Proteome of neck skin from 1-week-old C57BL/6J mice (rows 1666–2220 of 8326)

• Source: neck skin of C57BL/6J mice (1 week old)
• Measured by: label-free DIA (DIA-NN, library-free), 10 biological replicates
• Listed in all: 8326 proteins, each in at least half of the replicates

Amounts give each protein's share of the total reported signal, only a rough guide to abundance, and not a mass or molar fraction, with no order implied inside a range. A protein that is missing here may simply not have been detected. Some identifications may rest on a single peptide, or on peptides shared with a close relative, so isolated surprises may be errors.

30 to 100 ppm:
4930438A08Rik (Amine oxidase); Aacs (Acetoacetyl-CoA synthetase); Abcd3 (ATP-binding cassette sub-family D member 3); Abhd14b (Putative protein-lysine deacylase ABHD14B); Abhd5 (1-acylglycerol-3-phosphate O-acyltransferase ABHD5); Abi1 (Abl interactor 1); Acaca (Acetyl-CoA carboxylase 1); Acot13 (Acyl-coenzyme A thioesterase 13); Acsl6 (Long-chain-fatty-acid--CoA ligase 6); Add3 (Gamma-adducin); Adh7 (All-trans-retinol dehydrogenase [NAD(+)] ADH7); Adsl (Adenylosuccinate lyase); Adss2 (Adenylosuccinate synthetase isozyme 2); Aebp1 (Adipocyte enhancer-binding protein 1); Afdn (Afadin); Afg3l2 (Mitochondrial inner membrane m-AAA protease component AFG3L2); Agpat2 (1-acyl-sn-glycerol-3-phosphate acyltransferase beta); Agrn (Agrin); Aifm1 (Apoptosis-inducing factor 1, mitochondrial); Akr7a2 (Aflatoxin B1 aldehyde reductase member 2); Akt1 (RAC-alpha serine/threonine-protein kinase); Aldh18a1 (Delta-1-pyrroline-5-carboxylate synthase); Aldh3a1 (Aldehyde dehydrogenase, dimeric NADP-preferring); Aldh3a2 (Aldehyde dehydrogenase family 3 member A2); Aldh7a1 (Alpha-aminoadipic semialdehyde dehydrogenase); Ang4 (Angiogenin-4); Ankfy1 (Rabankyrin-5); Anxa3 (Annexin A3).
Aox4 (Aldehyde oxidase 4); Ap1m1 (AP-1 complex subunit mu-1); Ap1s1 (AP-1 complex subunit sigma-1A); Ap3b1 (AP-3 complex subunit beta-1); Apobec2 (C->U-editing enzyme APOBEC-2); Apool (MICOS complex subunit Mic27); Appl1 (DCC-interacting protein 13-alpha); Arfgap2 (ADP-ribosylation factor GTPase-activating protein 2); Arfip1 (Arfaptin-1); Arhgdib (Rho GDP-dissociation inhibitor 2); Arhgef1 (Rho guanine nucleotide exchange factor 1); Arhgef12 (Rho guanine nucleotide exchange factor 12); Arhgef7 (Rho guanine nucleotide exchange factor 7); Arl1 (ADP-ribosylation factor-like protein 1); Arl3 (ADP-ribosylation factor-like protein 3); Arpp19 (cAMP-regulated phosphoprotein 19); Asah1 (Acid ceramidase); Asb6 (Ankyrin repeat and SOCS box protein 6); Asns (Asparagine synthetase [glutamine-hydrolyzing]); Atad3a (ATPase family AAA domain-containing protein 3A); Atg3 (Ubiquitin-like-conjugating enzyme ATG3); Atp1a2 (Sodium/potassium-transporting ATPase subunit alpha-2); Atp2b1 (Plasma membrane calcium-transporting ATPase 1); Atp2b4 (Plasma membrane calcium-transporting ATPase 4); Atp4a (Potassium-transporting ATPase alpha chain 1); Atp6v0d1 (V-type proton ATPase subunit d 1); Atp6v1c1 (V-type proton ATPase subunit C 1); Atp6v1d (V-type proton ATPase subunit D).
Atp6v1f (V-type proton ATPase subunit F); Atp6v1g1 (V-type proton ATPase subunit G 1); Atp6v1h (V-type proton ATPase subunit H); Atxn10 (Ataxin-10); Atxn2l (Ataxin-2-like protein); Bag6 (Large proline-rich protein BAG6); Bax (Apoptosis regulator BAX); Baz1b (Tyrosine-protein kinase BAZ1B); Bcl7c (B-cell CLL/lymphoma 7 protein family member C); Bola2 (BolA-like protein 2); Brk1 (Protein BRICK1); C1qtnf3 (Complement C1q tumor necrosis factor-related protein 3); Ca13 (Carbonic anhydrase 13); Cab39l (Calcium-binding protein 39-like); Camk2d (Calcium/calmodulin-dependent protein kinase type II subunit delta); Capns2 (Calpain small subunit 2); Carhsp1 (Calcium-regulated heat stable protein 1); Cask (Peripheral plasma membrane protein CASK); Casp6 (Caspase-6); Cav2 (Caveolin-2); Cbfb (Core-binding factor subunit beta); Cbr3 (Carbonyl reductase [NADPH] 3); Cbx1 (Chromobox protein homolog 1); Ccar2 (Cell cycle and apoptosis regulator protein 2); Ccdc141 (Coiled-coil domain-containing protein 141); Ccdc25 (Coiled-coil domain-containing protein 25); Cd109 (CD109 antigen); Cd248 (Endosialin).
Cd2ap (CD2-associated protein); Cd63 (CD63 antigen); Cdc5l (Cell division cycle 5-like protein); Cdca3 (Cell division cycle-associated protein 3); Cdk2ap1 (Cyclin-dependent kinase 2-associated protein 1); Cdk5 (Cyclin-dependent kinase 5); Cers4 (Ceramide synthase 4); Ces1c (Carboxylesterase 1C); Ces1d (Carboxylesterase 1D); Chdh (Choline dehydrogenase, mitochondrial); Chid1 (Chitinase domain-containing protein 1); Chmp1b2 (Charged multivesicular body protein 1B2); Cirbp (Cold-inducible RNA-binding protein); Cisd1 (CDGSH iron-sulfur domain-containing protein 1); Clca3a1 (Calcium-activated chloride channel regulator 3A-1); Cldn1 (Claudin-1); Cldn4 (Claudin-4); Clint1 (Clathrin interactor 1); Clptm1 (Putative lipid scramblase CLPTM1); Cnpy4 (Protein canopy homolog 4); Coa7 (Cytochrome c oxidase assembly factor 7); Col5a3 (Collagen type V alpha 3 chain); Colgalt1 (Procollagen galactosyltransferase 1); Commd9 (COMM domain-containing protein 9); Copg2 (Coatomer subunit gamma-2); Cops3 (COP9 signalosome complex subunit 3); Cops5 (COP9 signalosome complex subunit 5); Coro1a (Coronin-1A).
Cp (Ceruloplasmin); Cpt2 (Carnitine O-palmitoyltransferase 2, mitochondrial); Crat (Carnitine O-acetyltransferase); Crot (Peroxisomal carnitine O-octanoyltransferase); Crtap (Cartilage-associated protein); Crybg1 (Crystallin beta-gamma domain-containing 1); Cryl1 (Lambda-crystallin homolog); Csad (Cysteine sulfinic acid decarboxylase); Cstf2 (Cleavage stimulation factor subunit 2); Ctbp1 (C-terminal-binding protein 1); Ctnnbl1 (Beta-catenin-like protein 1); Cul5 (Cullin-5); Cuta (Protein CutA); Cxadr (Coxsackievirus and adenovirus receptor homolog); Czib (CXXC motif containing zinc binding protein); Dapl1 (Death-associated protein-like 1); Dbn1 (Drebrin); Dbt (Lipoamide acyltransferase component of branched-chain alpha-keto acid dehydrogenase complex, mitochondrial); Dcakd (Dephospho-CoA kinase domain-containing protein); Dcc (Netrin receptor DCC); Dcps (m7GpppX diphosphatase); Dctn1 (Dynactin subunit 1); Ddx23 (RNA helicase); Derl1 (Derlin-1); Dhfr (Dihydrofolate reductase); Dhrs4 (Dehydrogenase/reductase SDR family member 4); Dhrs7 (Dehydrogenase/reductase SDR family member 7); Dis3l (DIS3-like exonuclease 1).
Dkc1 (H/ACA ribonucleoprotein complex subunit DKC1); Dlg1 (Disks large homolog 1); Dnajb1 (DnaJ homolog subfamily B member 1); Dnajb11 (DnaJ homolog subfamily B member 11); Dnajc7 (DnaJ homolog subfamily C member 7); Dnm1 (Dynamin-1); Dsg2 (Desmoglein-2); Dsg4 (Desmoglein-4); Dut (Deoxyuridine 5'-triphosphate nucleotidohydrolase); Dynlt3 (Dynein light chain Tctex-type 3); Eci2 (Enoyl-CoA delta isomerase 2); Ecpas (Proteasome adapter and scaffold protein ECM29); Edc4 (Enhancer of mRNA-decapping protein 4); Edf1 (Endothelial differentiation-related factor 1); Eef1a2 (Elongation factor 1-alpha 2); Egfr (Epidermal growth factor receptor); Ei24 (Etoposide-induced protein 2.4); Eif2b5 (Translation initiation factor eIF2B subunit epsilon); Elovl5 (Very long chain fatty acid elongase 5); Elp3 (Elongator complex protein 3); Emc1 (ER membrane protein complex subunit 1); Eml2 (Echinoderm microtubule-associated protein-like 2); Eml4 (Echinoderm microtubule-associated protein-like 4); Endod1 (Endonuclease domain-containing 1 protein); Ephb3 (Ephrin type-B receptor 3); Ephx1 (Epoxide hydrolase 1); Ephx2 (Bifunctional epoxide hydrolase 2); Eps15l1 (Epidermal growth factor receptor substrate 15-like 1).
Eps8l1 (Epidermal growth factor receptor kinase substrate 8-like protein 1); Eps8l2 (Epidermal growth factor receptor kinase substrate 8-like protein 2); Ermp1 (Endoplasmic reticulum metallopeptidase 1); Ero1a (ERO1-like protein alpha); Esrp1 (Epithelial splicing regulatory protein 1); Ethe1 (Persulfide dioxygenase ETHE1, mitochondrial); F11r (Junctional adhesion molecule A); Fads3 (Fatty acid desaturase 3); Faf2 (FAS-associated factor 2); Fah (Fumarylacetoacetase); FAM120A (Constitutive coactivator of PPAR-gamma-like protein 1); Fam151a (Protein FAM151A); Fam193b (Protein FAM193B); Fam98b (Protein FAM98B); Farp1 (FERM, ARHGEF and pleckstrin domain-containing protein 1); Fbln1 (Fibulin-1); Fbln2 (Fibulin-2); Fermt2 (Fermitin family homolog 2); Fgb (Fibrinogen beta chain); Fhl3 (Four and a half LIM domains protein 3); Fis1 (Mitochondrial fission 1 protein); Fnta (Protein farnesyltransferase/geranylgeranyltransferase type-1 subunit alpha); Fryl (FRY-like transcription coactivator); Galnt2 (Polypeptide N-acetylgalactosaminyltransferase 2); Gamt (Guanidinoacetate N-methyltransferase); Gatad2a (Transcriptional repressor p66 alpha); Gba1 (Lysosomal acid glucosylceramidase); Gcat (2-amino-3-ketobutyrate coenzyme A ligase, mitochondrial).
Gclm (Glutamate--cysteine ligase regulatory subunit); Gfus (GDP-L-fucose synthase); Glrx (Glutaredoxin-1); Glyctk (Glycerate kinase); Glyr1 (Cytokine-like nuclear factor N-PAC); Gm6569 (Predicted gene 6569); Gmppb (Mannose-1-phosphate guanylyltransferase catalytic subunit beta); Gnas (Guanine nucleotide-binding protein G(s) subunit alpha isoforms XLas); Gorasp2 (Golgi reassembly-stacking protein 2); Gpc4 (Glypican-4); Gpt (Alanine aminotransferase 1); Grb2 (Growth factor receptor-bound protein 2); Gsk3b (Glycogen synthase kinase-3 beta); Gsr (Glutathione reductase, mitochondrial); Gss (Glutathione synthetase); Gtf3c1 (General transcription factor 3C polypeptide 1); Gtpbp1 (GTP-binding protein 1); Gtse1 (G2 and S phase-expressed protein 1); Hacd3 (Very-long-chain (3R)-3-hydroxyacyl-CoA dehydratase 3); Hagh (Hydroxyacylglutathione hydrolase, mitochondrial); Hcfc1 (Host cell factor 1); Hdhd2 (Haloacid dehalogenase-like hydrolase domain-containing protein 2); Hgs (Hepatocyte growth factor-regulated tyrosine kinase substrate); Hibadh (3-hydroxyisobutyrate dehydrogenase, mitochondrial); Hmgn5 (High mobility group nucleosome-binding domain-containing protein 5); Hsdl2 (Hydroxysteroid dehydrogenase-like protein 2); Hspa12b (Heat shock 70 kDa protein 12B); Hspa4l (Heat shock 70 kDa protein 4L).
Hspbp1 (Hsp70-binding protein 1); Hsph1 (Heat shock protein 105 kDa); Iars2 (Isoleucine--tRNA ligase, mitochondrial); Ica1 (Islet cell autoantigen 1); Igf2bp3 (Insulin-like growth factor 2 mRNA-binding protein 3); Ighg3 (Immunoglobulin heavy constant gamma 3); Igkc (Immunoglobulin kappa constant); Ik (Protein Red); Ipo4 (Importin-4); Itgb4 (Integrin beta-4); Itih2 (Inter-alpha-trypsin inhibitor heavy chain H2); Itih3 (Inter-alpha-trypsin inhibitor heavy chain H3); Ivd (Isovaleryl-CoA dehydrogenase, mitochondrial); Klhl40 (Kelch-like protein 40); Klhl41 (Kelch-like protein 41); Kpna6 (Importin subunit alpha-7); Kras (GTPase KRas); Krt20 (Keratin, type I cytoskeletal 20); Krt26 (Keratin, type I cytoskeletal 26); Krt7 (Keratin, type II cytoskeletal 7); Krt80 (Keratin, type II cytoskeletal 80); Krtap16-1 (Keratin-associated protein 16-1); Ktn1 (Kinectin); Kyat1 (Kynurenine--oxoglutarate transaminase 1); Lad1 (Ladinin-1); Lama2 (Laminin subunit alpha-2); Lama5 (Laminin subunit alpha-5); Lamb2 (Laminin subunit beta-2).
Lamtor2 (Ragulator complex protein LAMTOR2); Larp1 (La-related protein 1); Lgmn (Legumain); Lmf2 (Lipase maturation factor 2); Lnpep (Leucyl-cystinyl aminopeptidase); Lrp2 (Low-density lipoprotein receptor-related protein 2); Lrpap1 (Alpha-2-macroglobulin receptor-associated protein); Lsm14a (Protein LSM14 homolog A); Ltbp4 (Latent-transforming growth factor beta-binding protein 4); Luc7l3 (Luc7-like protein 3); Lxn (Latexin); Lyg2 (Lysozyme g-like protein 2); Lypd3 (Ly6/PLAUR domain-containing protein 3); Macroh2a2 (Core histone macro-H2A.2); Malt1 (Mucosa-associated lymphoid tissue lymphoma translocation protein 1 homolog); Mamdc4 (Apical endosomal glycoprotein); Map1lc3b (Microtubule-associated protein 1 light chain 3 beta); Map3k20 (Mitogen-activated protein kinase kinase kinase 20); Marchf6 (E3 ubiquitin-protein ligase MARCHF6); Mbd1 (Methyl-CpG-binding domain protein 1); Mcm7 (DNA replication licensing factor MCM7); Mdp1 (Magnesium-dependent phosphatase 1); Mesd (LRP chaperone MESD); Metap1 (Methionine aminopeptidase 1); Micos10 (MICOS complex subunit Mic10); Micos13 (MICOS complex subunit MIC13); Minpp1 (Multiple inositol polyphosphate phosphatase 1); Mki67 (Proliferation marker protein Ki-67).
Mpst (3-mercaptopyruvate sulfurtransferase); Mrc2 (C-type mannose receptor 2); Mri1 (Methylthioribose-1-phosphate isomerase); Mrto4 (mRNA turnover protein 4 homolog); Msmo1 (Methylsterol monooxygenase 1); Mtdh (Protein LYRIC); Mthfd1l (Monofunctional C1-tetrahydrofolate synthase, mitochondrial); Mvp (Major vault protein); Mycbp (c-Myc-binding protein); Mydgf (Myeloid-derived growth factor); Myh7 (Myosin-7); Myh7b (Myosin-7B); Myl6b (Myosin light chain 6B); Myo1e (Unconventional myosin-Ie); Myo6 (Unconventional myosin-VI); Myom1 (Myomesin-1); Naa10 (N-alpha-acetyltransferase 10); Nampt (Nicotinamide phosphoribosyltransferase); Nans (N-acetylneuraminate-9-phosphate synthase); Napg (Gamma-soluble NSF attachment protein); Naxd (ATP-dependent (S)-NAD(P)H-hydrate dehydratase); Ncam1 (Neural cell adhesion molecule 1); Ncbp1 (Nuclear cap-binding protein subunit 1); Nckap1 (Nck-associated protein 1); Ncln (BOS complex subunit NCLN); Ndrg2 (Protein NDRG2); Ndufa12 (NADH dehydrogenase [ubiquinone] 1 alpha subcomplex subunit 12); Ndufa3 (NADH dehydrogenase [ubiquinone] 1 alpha subcomplex subunit 3).
Ndufa5 (NADH dehydrogenase [ubiquinone] 1 alpha subcomplex subunit 5); Ndufa6 (NADH dehydrogenase [ubiquinone] 1 alpha subcomplex subunit 6); Ndufab1 (Acyl carrier protein, mitochondrial); Ndufs6 (NADH dehydrogenase [ubiquinone] iron-sulfur protein 6, mitochondrial); Necap2 (Adaptin ear-binding coat-associated protein 2); Nectin4 (Nectin-4); Nenf (Neudesin); Nfib (Nuclear factor 1 B-type); Niban1 (Protein Niban 1); Nif3l1 (NIF3-like protein 1); Nit2 (Omega-amidase NIT2); Nmral1 (NmrA-like family domain-containing protein 1); Nnt (NAD(P) transhydrogenase, mitochondrial); Nol12 (Nucleolar protein 12); Nomo1 (BOS complex subunit NOMO1); Nox3 (NADPH oxidase 3); Npc1 (NPC intracellular cholesterol transporter 1); Nploc4 (Nuclear protein localization protein 4 homolog); Nradd (Death domain-containing membrane protein NRADD); Nrm (Nurim); Nt5c (5'(3')-deoxyribonucleotidase, cytosolic type); Nt5e (5'-nucleotidase); Nucb2 (Nucleobindin-2); Nudt16l1 (Tudor-interacting repair regulator protein); Nup155 (Nuclear pore complex protein Nup155); Nup93 (Nuclear pore complex protein Nup93); Nup98 (Nuclear pore complex protein Nup98-Nup96); Ociad1 (OCIA domain-containing protein 1).
Ogfr (Opioid growth factor receptor); P4ha1 (Prolyl 4-hydroxylase subunit alpha-1); Pabpc4 (Polyadenylate-binding protein); Pacsin2 (Protein kinase C and casein kinase substrate in neurons protein 2); Padi1 (Protein-arginine deiminase type-1); Paip1 (Polyadenylate-binding protein-interacting protein 1); Papss1 (Bifunctional 3'-phosphoadenosine 5'-phosphosulfate synthase 1); Parva (Alpha-parvin); Pbdc1 (Protein PBDC1); Pcca (Propionyl-CoA carboxylase alpha chain, mitochondrial); Pcmt1 (Protein-L-isoaspartate(D-aspartate) O-methyltransferase); Pcnp (PEST proteolytic signal-containing nuclear protein); Pcolce (Procollagen C-endopeptidase enhancer 1); Pcyt1a (Choline-phosphate cytidylyltransferase A); Pdcd5 (Programmed cell death protein 5); Pde6b (Rod cGMP-specific 3',5'-cyclic phosphodiesterase subunit beta); Pdlim2 (PDZ and LIM domain protein 2); Pdlim3 (PDZ and LIM domain protein 3); Pdpr (Pyruvate dehydrogenase phosphatase regulatory subunit, mitochondrial); Pds5b (Sister chromatid cohesion protein PDS5 homolog B); Pdxdc1 (Pyridoxal-dependent decarboxylase domain-containing protein 1); Pfas (Phosphoribosylformylglycinamidine synthase); Pfkfb2 (6-phosphofructo-2-kinase/fructose-2,6-bisphosphatase 2); Pfkl (ATP-dependent 6-phosphofructokinase, liver type); Pgp (Glycerol-3-phosphate phosphatase); Phf5a (PHD finger-like domain-containing protein 5A); Phpt1 (14 kDa phosphohistidine phosphatase); Pin1 (Peptidyl-prolyl cis-trans isomerase NIMA-interacting 1).
Pinlyp (phospholipase A2 inhibitor and Ly6/PLAUR domain-containing protein); Pitpnb (Phosphatidylinositol transfer protein beta isoform); Plaa (Phospholipase A-2-activating protein); Plcb3 (1-phosphatidylinositol 4,5-bisphosphate phosphodiesterase beta-3); Plcd1 (1-phosphatidylinositol 4,5-bisphosphate phosphodiesterase delta-1); Plpbp (Pyridoxal phosphate homeostasis protein); Plscr3 (Phospholipid scramblase 3); Plxnb2 (Plexin-B2); Pmpcb (Mitochondrial-processing peptidase subunit beta); Pnn (Pinin); Polr2b (DNA-directed RNA polymerase II subunit RPB2); Polr2f (DNA-directed RNA polymerases I, II, and III subunit RPABC2); Polr3f (DNA-directed RNA polymerase III subunit RPC6); Ppm1a (Protein phosphatase 1A); Ppm1g (Protein phosphatase 1G); Ppme1 (Protein phosphatase methylesterase 1); Ppp1cc (Serine/threonine-protein phosphatase PP1-gamma catalytic subunit); Ppp1r13l (RelA-associated inhibitor); Ppp2r1b (Serine/threonine-protein phosphatase 2A 65 kDa regulatory subunit A beta isoform); Ppp2r2a (Serine/threonine-protein phosphatase 2A 55 kDa regulatory subunit B alpha isoform); Ppp2r5d (Serine/threonine-protein phosphatase 2A 56 kDa regulatory subunit); Prkar2b (cAMP-dependent protein kinase type II-beta regulatory subunit); Prkcd (Protein kinase C delta type); Prpf31 (U4/U6 small nuclear ribonucleoprotein Prp31); Prpf38a (Pre-mRNA-splicing factor 38A); Prpf40a (Pre-mRNA-processing factor 40 homolog A); Prpf6 (Pre-mRNA-processing factor 6); Prph (Peripherin).
Prps1 (Ribose-phosphate pyrophosphokinase 1); Prrc2c (Protein PRRC2C); Prxl2a (Peroxiredoxin-like 2A); Psapl1 (Proactivator polypeptide-like 1); Psmd5 (26S proteasome non-ATPase regulatory subunit 5); Psmd9 (26S proteasome non-ATPase regulatory subunit 9); Psmg2 (Proteasome assembly chaperone 2); Pspc1 (Paraspeckle component 1); Ptgr2 (Prostaglandin reductase 2); Ptgr3 (Prostaglandin reductase-3); Ptpn11 (Tyrosine-protein phosphatase non-receptor type 11); Ptpn13 (Tyrosine-protein phosphatase non-receptor type 13); Pura (Transcriptional activator protein Pur-alpha); Pus7 (Pseudouridylate synthase 7 homolog); Qsox1 (Sulfhydryl oxidase 1); Rab21 (Ras-related protein Rab-21); Rab25 (Ras-related protein Rab-25); Rab3d (Ras-related protein Rab-3D); Rabif (Guanine nucleotide exchange factor MSS4); Rad21 (Double-strand-break repair protein rad21 homolog); Rad23a (UV excision repair protein RAD23 homolog A); Rap2c (Ras-related protein Rap-2c); Raver1 (Ribonucleoprotein PTB-binding 1); Rbbp9 (Serine hydrolase RBBP9); Rbm12 (RNA-binding protein 12); Rbm25 (RNA-binding protein 25); Rbp3 (Retinol-binding protein 3); Rdh11 (Retinol dehydrogenase 11).
Rheb (GTP-binding protein Rheb); Rnase2b (Ribonuclease 2B); Rnase4 (Ribonuclease 4); Rnf20 (E3 ubiquitin-protein ligase BRE1A); Rnft2 (RING finger and transmembrane domain-containing protein 2); Rpa1 (Replication protein A 70 kDa DNA-binding subunit); Rprd1b (Regulation of nuclear pre-mRNA domain-containing protein 1B); Rragc (Ras-related GTP-binding protein C); Rtl5 (Retrotransposon Gag-like protein 5); Rtn2 (Reticulon-2); Rwdd1 (RWD domain-containing protein 1); Samhd1 (Deoxynucleoside triphosphate triphosphohydrolase SAMHD1); Sanbr (SANT and BTB domain regulator of class switch recombination); Sardh (Sarcosine dehydrogenase, mitochondrial); Sart3 (Spliceosome associated factor 3, U4/U6 recycling protein); Sbds (Ribosome maturation protein SBDS); Scarb2 (Lysosome membrane protein 2); Sccpdh (Saccharopine dehydrogenase-like oxidoreductase); Scel (Sciellin); Scfd1 (Sec1 family domain-containing protein 1); Scpep1 (Retinoid-inducible serine carboxypeptidase); Sdhd (Succinate dehydrogenase [ubiquinone] cytochrome b small subunit, mitochondrial); Sec23b (Protein transport protein Sec23B); Sec23ip (SEC23-interacting protein); Sec24c (Sec24-related gene family, member C (S. cerevisiae)); Sec24d (Sec24-related gene family, member D (S. cerevisiae)); Sec62 (Translocation protein SEC62); Sephs1 (Selenide, water dikinase 1).
Septin5 (Septin-5); Septin8 (Septin-8); Serinc2 (Serine incorporator 2); Serpinf1 (Pigment epithelium-derived factor); Serpinf2 (Alpha-2-antiplasmin); Sf3a2 (Splicing factor 3A subunit 2); Sf3b5 (Splicing factor 3B subunit 5); Sf3b6 (Splicing factor 3B subunit 6); Sh3glb1 (Endophilin-B1); Sh3glb2 (Endophilin-B2); Slc25a10 (Mitochondrial dicarboxylate carrier); Slc44a2 (Choline transporter-like protein 2); Slc7a1 (High affinity cationic amino acid transporter 1); Slfn5 (Schlafen family member 5); Slk (STE20-like serine/threonine-protein kinase); Smad2 (Mothers against decapentaplegic homolog 2); Smarca4 (SWI/SNF-related matrix-associated actin-dependent regulator of chromatin subfamily A member 4); Smarcc1 (SWI/SNF complex subunit SMARCC1); Smarce1 (SWI/SNF-related matrix-associated actin-dependent regulator of chromatin subfamily E member 1); Smc3 (Structural maintenance of chromosomes protein 3); Smchd1 (Structural maintenance of chromosomes flexible hinge domain-containing protein 1); Smu1 (WD40 repeat-containing protein SMU1); Snrnp40 (U5 small nuclear ribonucleoprotein 40 kDa protein); Snrpb2 (U2 small nuclear ribonucleoprotein B''); Snrpc (U1 small nuclear ribonucleoprotein C); Snw1 (SNW domain-containing protein 1); Soat1 (Sterol O-acyltransferase 1); Son (Protein SON).
Spink5 (Serine peptidase inhibitor, Kazal type 5); Srp54c (Signal recognition particle 54 kDa protein); Srp68 (Signal recognition particle subunit SRP68); Srp72 (Signal recognition particle subunit SRP72); Srpk1 (SRSF protein kinase 1); Srrm1 (Serine/arginine repetitive matrix protein 1); Srsf11 (Serine and arginine-rich-splicing factor 11); Srsf9 (Serine/arginine-rich splicing factor 9); Stard5 (StAR-related lipid transfer protein 5); Steap4 (Metalloreductase STEAP4); Stim1 (Stromal interaction molecule 1); Stk24 (Serine/threonine-protein kinase 24); Stoml2 (Stomatin-like protein 2, mitochondrial); Strn (Striatin); Sts (Steryl-sulfatase); Stx12 (Syntaxin-12); Sugt1 (Protein SGT1 homolog); Tfrc (Transferrin receptor protein 1); Tgm2 (Protein-glutamine gamma-glutamyltransferase 2); Thumpd1 (THUMP domain-containing protein 1); Tial1 (Nucleolysin TIAR); Timm50 (Mitochondrial import inner membrane translocase subunit TIM50); Tjp1 (Tight junction protein 1); Tle3 (Transducin-like enhancer protein 3); Tmco1 (Calcium load-activated calcium channel); Tmed7 (Transmembrane p24-trafficking protein 7); Tmem14c (Transmembrane protein 14C); Tmem167a (Protein kish-A).
Tmem33 (Transmembrane protein 33); Tmx1 (Thioredoxin-related transmembrane protein 1); Tnks1bp1 (182 kDa tankyrase-1-binding protein); Tnpo2 (Transportin-2); Tom1 (Target of Myb1 membrane trafficking protein); Tomm40 (Mitochondrial import receptor subunit TOM40 homolog); Tomm5 (Mitochondrial import receptor subunit TOM5 homolog); Tomm7 (Mitochondrial import receptor subunit TOM7 homolog); Tomm70 (Mitochondrial import receptor subunit TOM70); Tpr (Nucleoprotein TPR); Tra2a (Transformer-2 protein homolog alpha); Tram1 (Translocating chain-associated membrane protein 1); Trim72 (Tripartite motif-containing protein 72); Trip12 (E3 ubiquitin-protein ligase TRIP12); Trip6 (Thyroid receptor-interacting protein 6); Trmt112 (Multifunctional methyltransferase subunit TRM112-like protein); Tsfm (Elongation factor Ts, mitochondrial); Tsg101 (Tumor susceptibility gene 101 protein); Tsn (Translin); Tst (Thiosulfate sulfurtransferase); Ttll12 (Tubulin--tyrosine ligase-like protein 12); Twf2 (Twinfilin-2); Txlna (Alpha-taxilin); Uap1l1 (UDP-N-acetylhexosamine pyrophosphorylase-like protein 1); Uba6 (Ubiquitin-like modifier-activating enzyme 6); Ubap2l (Ubiquitin-associated protein 2-like); Ube2a (Ubiquitin-conjugating enzyme E2 A); Ube3a (Ubiquitin-protein ligase E3A).
Ubfd1 (Ubiquitin domain-containing protein UBFD1); Ubl4a (Ubiquitin-like protein 4A); Ubqln2 (Ubiquilin-2); Ubr4 (E3 ubiquitin-protein ligase UBR4); Uchl1 (Ubiquitin carboxyl-terminal hydrolase isozyme L1); Uevld (Ubiquitin-conjugating enzyme E2 variant 3); Ugdh (UDP-glucose 6-dehydrogenase); Uggt1 (UDP-glucose:glycoprotein glucosyltransferase 1); Unc45a (Protein unc-45 homolog A); Upp1 (Uridine phosphorylase 1); Usp4 (Ubiquitin carboxyl-terminal hydrolase 4); Usp9x (Ubiquitin carboxyl-terminal hydrolase 9X); Utrn (Utrophin); Vamp8 (Vesicle-associated membrane protein 8); Vbp1 (Prefoldin subunit 3); Vkorc1 (Vitamin K epoxide reductase complex subunit 1); Vmn2r86 (Vomeronasal 2, receptor 86); Vps26b (Vacuolar protein sorting-associated protein 26B); Wasf2 (Actin-binding protein WASF2); Wdr77 (Methylosome protein WDR77); Xrn2 (5'-3' exoribonuclease 2); Yipf5 (Protein YIPF5); Zmpste24 (CAAX prenyl protease 1 homolog).